== Equus caballus LTBP1 (Latent transforming growth factor beta binding protein 1) ==

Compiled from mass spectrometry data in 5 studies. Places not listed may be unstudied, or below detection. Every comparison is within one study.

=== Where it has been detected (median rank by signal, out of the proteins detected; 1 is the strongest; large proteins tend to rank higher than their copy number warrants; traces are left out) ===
- left ventricle | rank 120 of 2700 (1 study)
- right atrium | rank 210 of 3000 (1 study)
- synovial fluid | rank 280 of 670 (1 study)
- left atrium | rank 930 of 2800 (2 studies, 140 to 1700)
- superficial digital flexor tendon | rank 2900 of 4600 (1 study)
- deep digital flexor tendon | rank 2700 of 3900 (1 study)

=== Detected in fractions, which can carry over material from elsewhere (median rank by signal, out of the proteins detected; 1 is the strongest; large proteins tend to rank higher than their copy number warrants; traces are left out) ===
- myofibroblasts, culture medium | rank 70 of 610 (1 study)
- co-culture, culture medium | rank 150 of 600 (1 study)